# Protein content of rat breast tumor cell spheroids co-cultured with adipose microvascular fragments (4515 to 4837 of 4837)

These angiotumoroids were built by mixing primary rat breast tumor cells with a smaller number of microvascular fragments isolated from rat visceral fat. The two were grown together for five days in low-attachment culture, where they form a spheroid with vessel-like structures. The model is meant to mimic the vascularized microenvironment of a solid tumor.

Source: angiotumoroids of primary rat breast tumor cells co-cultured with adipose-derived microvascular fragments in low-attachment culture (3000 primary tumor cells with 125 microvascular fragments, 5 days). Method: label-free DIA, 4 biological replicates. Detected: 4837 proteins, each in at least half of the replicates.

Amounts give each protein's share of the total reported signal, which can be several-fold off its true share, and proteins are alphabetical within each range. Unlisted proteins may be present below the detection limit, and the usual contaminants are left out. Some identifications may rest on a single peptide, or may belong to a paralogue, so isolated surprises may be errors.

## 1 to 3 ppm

| Gene | Description |
| --- | --- |
| Aagab | Alpha- and gamma-adaptin-binding protein p34 |
| Abca3 | Phospholipid-transporting ATPase ABCA3 |
| Acod1 | Aconitate decarboxylase 1 |
| Adat3 | Probable inactive tRNA-specific adenosine deaminase-like protein 3 |
| Adcy7 | Adenylate cyclase type 7 |
| Afap1 | Actin filament-associated protein 1 |
| Agap3 | ArfGAP with GTPase domain, ankyrin repeat and PH domain 3 |
| Aktip | AKT-interacting protein |
| Alg10b | Dol-P-Glc:Glc(2)Man(9)GlcNAc(2)-PP-Dol alpha-1,2-glucosyltransferase |
| Alpl | Alkaline phosphatase, tissue-nonspecific isozyme |
| Ap5z1 | Adaptor related protein complex 5 subunit zeta 1 |
| Arl10 | ADP-ribosylation factor like GTPase 10 |
| Atf7 | Cyclic AMP-dependent transcription factor ATF-7 |
| Atp9b | Probable phospholipid-transporting ATPase IIB |
| B4galt7 | Beta-1,4-galactosyltransferase |
| Bcl9l | BCL9 like |
| Bod1l1 | Biorientation of chromosomes in cell division 1-like 1 |
| Brap | BRCA1 associated protein |
| Bysl | Bystin |
| C2 | Complement C2 |
| C3h9orf78 | Similar to human chromosome 9 open reading frame 78 |
| C9orf72 | Guanine nucleotide exchange factor C9orf72 homolog |
| Cc2d1a | Coiled-coil and C2 domain-containing protein 1A |
| Ccdc91 | Coiled-coil domain-containing protein 91 |
| Ccpg1 | Cell cycle progression 1 |
| Cdk2ap1 | Cyclin-dependent kinase 2-associated protein |
| Cfap20 | Cilia- and flagella-associated protein 20 |
| Cherp | Calcium homeostasis endoplasmic reticulum protein |
| Clcn6 | Chloride channel protein |
| Cnot11 | CCR4-NOT transcription complex subunit 11 |
| Cntn1 | Contactin-1 |
| Cog6 | Conserved oligomeric Golgi complex subunit 6 |
| Cog8 | Conserved oligomeric Golgi complex subunit 8 |
| Cpa1/Cpb1 | Carboxypeptidase A1 |
| Crnkl1 | Crooked neck-like protein 1 |
| Ctss | Cathepsin S |
| Cxcl16 | C-X-C motif chemokine 16 |
| Dbn1 | Drebrin |
| Ddx20 | RNA helicase |
| Dffa | DNA fragmentation factor subunit alpha |
| Dido1 | Death inducer-obliterator 1 |
| Dmac2l | ATP synthase subunit s, mitochondrial |
| Dok1 | Docking protein 1 |
| Dstyk | Dual serine/threonine and tyrosine protein kinase |
| Ehd3 | EH domain-containing protein 3 |
| Ell | Elongation factor for RNA polymerase II |
| Emilin1 | Elastin microfibril interfacer 1 |
| Eml3 | EMAP like 3 |
| Ensa | Alpha-endosulfine |
| ENSRNOG00000064986 | Kinesin motor domain-containing protein |
| ENSRNOG00000067472 | Peroxisomal biogenesis factor 19 |
| Exosc8 | Exosome component 8 |
| Fbxo22 | F-box protein 22 |
| Fbxo3 | F-box only protein 3 |
| Fbxw11 | F-box and WD repeat domain containing 11 |
| Fig4 | FIG4 phosphoinositide 5-phosphatase |
| Fryl | FRY like transcription coactivator |
| Ftsj1 | Putative tRNA (cytidine(32)/guanosine(34)-2'-O)-methyltransferase |
| Gcc2 | GRIP and coiled-coil domain-containing protein 2 |
| Gga2 | Golgi associated, gamma adaptin ear containing, ARF binding protein 2 |
| Gpx3 | Glutathione peroxidase 3 |
| Grk2 | Beta-adrenergic receptor kinase 1 |
| Hid1 | HID1 domain containing |
| Hnrnph3 | Heterogeneous nuclear ribonucleoprotein H3 |
| Hspbap1 | HSPB1-associated protein 1 |
| Igfbp3 | Insulin-like growth factor-binding protein 3 |
| Ikbkb | Inhibitor of nuclear factor kappa-B kinase subunit beta |
| Jmy | Junction mediating and regulatory protein, p53 cofactor |
| Kxd1 | KxDL motif-containing protein 1 |
| Lancl2 | LanC lantibiotic synthetase component C-like 2 (Bacterial) |
| Lcmt2 | tRNA wybutosine-synthesizing protein 4 |
| Lipa | Lysosomal acid lipase/cholesteryl ester hydrolase |
| Lmtk2 | Lemur tyrosine kinase 2 |
| LOC100294508 | Dyslexia susceptibility 2-like |
| LOC102552326 | Late cornified envelope 1M |
| LOC120093525 | Myosin light chain 6B |
| LOC500959 | Triosephosphate isomerase |
| Lrch1 | Leucine rich repeats and calponin homology domain containing 1 |
| Lrrfip2 | Leucine-rich repeat flightless-interacting protein 2 |
| Ltbp3 | Latent transforming growth factor beta binding protein 3 |
| Maea | E3 ubiquitin-protein transferase MAEA |
| Mcmbp | Mini-chromosome maintenance complex-binding protein |
| Mfsd5 | Molybdate-anion transporter |
| Mideas | Mitotic deacetylase associated SANT domain protein |
| Mon1b | Vacuolar fusion protein MON1 homolog |
| Morf4l1 | Mortality factor 4-like protein 1 |
| Mrps10 | Small ribosomal subunit protein uS10m |
| Msto1 | Misato mitochondrial distribution and morphology regulator 1 |
| Mt-nd3 | NADH-ubiquinone oxidoreductase chain 3 |
| Naf1 | H/ACA ribonucleoprotein complex non-core subunit NAF1 |
| Naprt | Nicotinate phosphoribosyltransferase |
| Nfia | Nuclear factor 1 A-type |
| Nop2 | NOP2 nucleolar protein |
| Nrg1 | Pro-neuregulin-1, membrane-bound isoform |
| Nt5dc3 | 5'-nucleotidase domain containing 3 |
| Nup88 | Nuclear pore complex protein Nup88 |
| Otud4 | ubiquitinyl hydrolase 1 |
| Pank2 | Pantothenate kinase 2 |
| Parp12 | Poly (ADP-ribose) polymerase family, member 12 |
| Pcbp3 | Poly(rC) binding protein 3 |
| Pde4dip | Myomegalin |
| Pex6 | Peroxisomal ATPase PEX6 |
| Pip5k1a | Phosphatidylinositol 4-phosphate 5-kinase type-1 alpha |
| Pld4 | Phospholipase D family, member 4 |
| Poglut2 | Protein O-glucosyltransferase 2 |
| Ppp1r21 | Protein phosphatase 1 regulatory subunit 21 |
| Ppp2r5a | Serine/threonine-protein phosphatase 2A 56 kDa regulatory subunit |
| Pqbp1 | Polyglutamine-binding protein 1 |
| Prpf4 | Pre-mRNA processing factor 4 |
| Ptprm | protein-tyrosine-phosphatase |
| Pxk | PX domain-containing protein kinase-like protein |
| Q4G008 | Uncharacterized protein KIAA0930 homolog |
| Q6AY72 | UPF0449 protein C19orf25 homolog |
| Raph1 | Ras association (RalGDS/AF-6) and pleckstrin homology domains 1 |
| Rars2 | arginine--tRNA ligase |
| Rbm5 | RNA-binding protein 5 |
| Rell1 | RELT-like 1 |
| Rfc2 | Replication factor C subunit 2 |
| RGD1561149 | Similar to mKIAA1522 protein |
| RGD1566085 | Pyridoxal kinase |
| Rgn | Regucalcin |
| Rhoq | Rho-related GTP-binding protein RhoQ |
| Rimoc1 | Similar to expressed sequence AW549877 |
| Rin1 | Ras and Rab interactor 1 |
| Riok2 | non-specific serine/threonine protein kinase |
| Rusf1 | RUS family member 1 |
| Rxrb | Retinoic acid receptor RXR-beta |
| S100a16 | S100 calcium binding protein A16 |
| Sap30bp | SAP30 binding protein |
| Sfxn5 | Sideroflexin-5 |
| Sgcb | Beta-sarcoglycan |
| Sipa1 | Signal-induced proliferation-associated 1 |
| Slc1a3 | Excitatory amino acid transporter 1 |
| Slc38a7 | Sodium-coupled neutral amino acid transporter 7 |
| Slit2 | Slit homolog 2 protein |
| Slmap | Sarcolemmal membrane-associated protein |
| Smg8 | Nonsense-mediated mRNA decay factor SMG8 |
| Smyd3 | SET and MYND domain containing 3 |
| Snrnp40 | Small nuclear ribonucleoprotein U5 subunit 40 |
| Spg11 | SPG11 vesicle trafficking associated, spatacsin |
| Spin1 | Spindlin-1 |
| Srsf4 | Serine and arginine rich splicing factor 4 |
| St6galnac4 | ST6 N-acetylgalactosaminide alpha-2,6-sialyltransferase 4 |
| Stk39 | STE20/SPS1-related proline-alanine-rich protein kinase |
| Sufu | Suppressor of fused homolog |
| Synrg | Synergin gamma |
| Tbk1 | TANK-binding kinase 1 |
| Tbpl1 | TATA box-binding protein-like 1 |
| Them6 | Protein THEM6 |
| Tifa | TRAF-interacting protein with FHA domain-containing protein A |
| Tm7sf3 | Transmembrane 7 superfamily member 3 |
| Tmem222 | Transmembrane protein 222 |
| Tnfrsf22 | Tumor necrosis factor receptor superfamily, member 22 |
| Top2b | DNA topoisomerase 2 |
| Tubb1 | Tubulin beta chain |
| Txlng | Taxilin gamma |
| Txnip | Thioredoxin-interacting protein |
| U2surp | U2 snRNP-associated SURP domain containing |
| Ube2f | NEDD8-conjugating enzyme UBE2F |
| Ube2w | Ubiquitin-conjugating enzyme E2 W |
| Ubr7 | Ubiquitin protein ligase E3 component n-recognin 7 |
| Usp32 | ubiquitinyl hydrolase 1 |
| Vps33b | Vacuolar protein sorting-associated protein 33B |
| Wac | WW domain-containing adaptor with coiled-coil |
| Wdfy3 | WD repeat and FYVE domain containing 3 |
| Wdr54 | WD repeat domain 54 |
| Wdr74 | WD repeat domain 74 |
| Xab2 | Pre-mRNA-splicing factor SYF1 |
| Xiap | E3 ubiquitin-protein ligase XIAP |
| Xrcc1 | DNA repair protein XRCC1 |
| Yy1 | Transcription factor YY1 |
| Zbtb7b | Zinc finger and BTB domain containing 7B |
| Zc3h4 | Zinc finger CCCH-type containing 4 |
| Zcchc8 | Zinc finger CCHC domain-containing protein 8 |

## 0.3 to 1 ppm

| Gene name | Name |
| --- | --- |
| Abcb10 | ATP binding cassette subfamily B member 10 |
| Abi2 | Abl-interactor 2 |
| Adat2 | tRNA-specific adenosine deaminase 2 |
| Akap17a | A-kinase anchoring protein 17A |
| Amfr | Autocrine motility factor receptor |
| Angel2 | Angel homolog 2 |
| Ankh | Mineralization regulator ANKH |
| Aph1b | Gamma-secretase subunit APH-1 |
| Arhgef18 | Rho/Rac guanine nucleotide exchange factor 18 |
| Arl4c | ADP ribosylation factor like GTPase 4C |
| Asah2 | Neutral ceramidase |
| Asb6 | Ankyrin repeat and SOCS box-containing 6 |
| Atg2b | Autophagy related 2B |
| B4galt3 | Beta-1,4-galactosyltransferase 3 |
| B4gat1 | Beta-1,4-glucuronyltransferase 1 |
| Bcas3 | BCAS3, microtubule associated cell migration factor |
| Bltp3a | UHRF1 binding protein 1 |
| Ccdc88a | Coiled coil domain containing 88A |
| Cdk13 | Cyclin-dependent kinase 13 |
| Cdk14 | Cyclin-dependent kinase 14 |
| Cers6 | Ceramide synthase 6 |
| Chtopl1 | Chromatin target of PRMT1-like 1 |
| Clk3 | Dual specificity protein kinase CLK3 |
| Csgalnact2 | Hexosyltransferase |
| Ctu1 | Cytoplasmic tRNA 2-thiolation protein 1 |
| Cwc15 | Spliceosome-associated protein CWC15 homolog |
| Cyp4v2 | Cytochrome P450 4V2 |
| Dapk1 | non-specific serine/threonine protein kinase |
| Desi1 | Desumoylating isopeptidase 1 |
| Dnaaf2 | Protein kintoun |
| Dnajc16 | DnaJ homolog subfamily C member 16 |
| Dock9 | Dedicator of cytokinesis protein 9 |
| Dph2 | 2-(3-amino-3-carboxypropyl)histidine synthase subunit 2 |
| Dst | Dystonin |
| Dus2 | Dihydrouridine synthase 2 |
| Echdc3 | Enoyl-CoA hydratase domain-containing protein 3, mitochondrial |
| Eeig2 | Family with sequence similarity 102, member B |
| Ehbp1 | EH domain binding protein 1 |
| Eif4ebp2 | Eukaryotic translation initiation factor 4E binding protein 2 |
| ENSRNOG00000064129 | EF-hand domain-containing protein |
| ENSRNOG00000068353 | Transcription elongation factor SPT4 |
| Exosc3 | Ribosomal RNA-processing protein 40 |
| Fam168a | Family with sequence similarity 168, member A |
| Fam168b | Myelin-associated neurite-outgrowth inhibitor |
| Fez2 | Fasciculation and elongation protein zeta-2 |
| Fzd7 | Frizzled class receptor 7 |
| Galc | Galactocerebrosidase |
| Gba2 | Non-lysosomal glucosylceramidase |
| Golga1 | Golgin A1 |
| Gpc4 | Glypican 4 |
| Grk5 | G protein-coupled receptor kinase 5 |
| Gypc | Glycophorin-C |
| Heatr6 | HEAT repeat-containing protein 6 |
| Insr | Insulin receptor |
| Ints9 | Integrator complex subunit 9 |
| Kctd17 | Potassium channel tetramerization domain containing 17 |
| Kif1c | Kinesin-like protein KIF1C |
| Lars2 | leucine--tRNA ligase |
| Lats2 | Large tumor suppressor kinase 2 |
| Lpin3 | phosphatidate phosphatase |
| Maco1 | Macoilin |
| Map2k5 | Dual specificity mitogen-activated protein kinase kinase 5 |
| Mark3 | MAP/microtubule affinity-regulating kinase 3 |
| Mblac2 | Metallo-beta-lactamase domain containing 2 |
| Mdp1 | Magnesium-dependent phosphatase 1 |
| Med23 | Mediator of RNA polymerase II transcription subunit 23 |
| Mef2d | Myocyte-specific enhancer factor 2D |
| Micall2 | MICAL-like protein 2 |
| Mief1 | Mitochondrial dynamics protein MID51 |
| Mif4gd | MIF4G domain-containing protein |
| Mmab | Metabolism of cobalamin associated B |
| Mtmr9 | Myotubularin related protein 9 |
| Naa16 | N(alpha)-acetyltransferase 16, NatA auxiliary subunit |
| Nfat5 | Nuclear factor of activated T-cells 5 |
| Nfatc4 | Nuclear factor of activated T-cells, cytoplasmic 4 |
| Nup188 | Nucleoporin 188 |
| Ogdhl | 2-oxoglutarate dehydrogenase-like, mitochondrial |
| Olfml3 | Olfactomedin-like protein 3 |
| Pacs2 | Phosphofurin acidic cluster sorting protein 2 |
| Pank4 | 4'-phosphopantetheine phosphatase |
| Pdcl | Phosducin-like protein |
| Pes1 | Pescadillo homolog |
| Pfkfb3 | 6-phosphofructo-2-kinase/fructose-2,6-bisphosphatase 3 |
| Phyhipl | Phytanoyl-CoA hydroxylase-interacting protein-like |
| Polb | DNA polymerase beta |
| Pop1 | POP1 homolog, ribonuclease P/MRP subunit |
| Porcn | Porcupine O-acyltransferase |
| Pou2f1 | POU domain, class 2, transcription factor 1 |
| Ppp4r3b | Protein phosphatase 4, regulatory subunit 3B |
| Prmt3 | Protein arginine N-methyltransferase 3 |
| Procr | Endothelial protein C receptor |
| Prpf6 | Pre-mRNA-processing factor 6 |
| Prrc2b | Proline-rich coiled-coil 2B |
| Pspc1 | Paraspeckle component 1 |
| Ptk2b | Protein-tyrosine kinase 2-beta |
| Rfc4 | Replication factor C subunit 4 |
| Rgs10 | Regulator of G-protein signaling 10 |
| Sbno1 | Protein strawberry notch homolog 1 |
| Sdhaf1 | Succinate dehydrogenase assembly factor 1, mitochondrial |
| Secisbp2l | SECIS binding protein 2-like |
| Setd1a | SET domain containing 1A, histone lysine methyltransferase |
| Sike1 | Suppressor of IKBKE 1 |
| Slc25a32 | Solute carrier family 25 member 32 |
| Slc25a51 | Mitochondrial nicotinamide adenine dinucleotide transporter SLC25A51 |
| Slc28a2 | Sodium/nucleoside cotransporter 2 |
| Slc39a10 | Solute carrier family 39 member 10 |
| Smarcd2 | SWI/SNF-related matrix-associated actin-dependent regulator of chromatin subfamily D member 2 |
| Smug1 | Single-strand selective monofunctional uracil-DNA glycosylase |
| Snx14 | Sorting nexin 14 |
| Snx24 | Sorting nexin-24 |
| Ssh3 | Protein phosphatase Slingshot homolog 3 |
| Stag2 | Cohesin subunit SA |
| Stc1 | Stanniocalcin-1 |
| Stk11ip | Serine/threonine-protein kinase 11-interacting protein |
| Tarbp2 | RISC-loading complex subunit TARBP2 |
| Tars2 | Threonine--tRNA ligase, mitochondrial |
| Tcn2 | Transcobalamin-2 |
| Tmem161a | Transmembrane protein 161A |
| Tmem208 | Transmembrane protein 208 |
| Tor3a | Torsin-3A |
| Tpk1 | Thiamine pyrophosphokinase |
| Trio | Triple functional domain protein |
| Tspan14 | Tetraspanin |
| Ttc13 | Tetratricopeptide repeat domain 13 |
| Ubac1 | Ubiquitin-associated domain-containing protein 1 |
| Usp30 | Ubiquitin carboxyl-terminal hydrolase 30 |
| Uxt | Protein UXT |
| Vps53 | Vacuolar protein sorting-associated protein 53 homolog |
| Wdr7 | WD repeat-containing protein 7 |
| Wdr89 | WD repeat-containing protein 89 |
| Wwc3 | WWC family member 3 |
| Zfand1 | Zinc finger AN1-type containing 1 |
| Zfand6 | AN1-type zinc finger protein 6 |
| Zfr | Zinc finger RNA-binding protein |
| Zfyve1 | Zinc finger FYVE-type containing 1 |

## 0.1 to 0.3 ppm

| Gene | Name |
| --- | --- |
| Bri3 | Membrane protein BRI3 |
| Dcaf5 | DDB1 and CUL4 associated factor 5 |
| Dnase1l1 | Deoxyribonuclease-1-like 1 |
| Dolk | dolichol kinase |
| Efnb2 | Ephrin B2 |
| Glyctk | Glycerate kinase |
| Pdp2 | [Pyruvate dehydrogenase [acetyl-transferring]]-phosphatase 2, mitochondrial |
| Plcd3 | Phosphoinositide phospholipase C |
| Slc2a13 | Proton myo-inositol cotransporter |
| Slc36a4 | Solute carrier family 36 member 4 |
| Usp33 | Ubiquitin carboxyl-terminal hydrolase |
| Yaf2 | YY1 associated factor 2 |
| Zc3hc1 | Zc3hc1 protein |

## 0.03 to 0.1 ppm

| Gene | Protein name |
| --- | --- |
| Med29 | Mediator of RNA polymerase II transcription subunit 29 |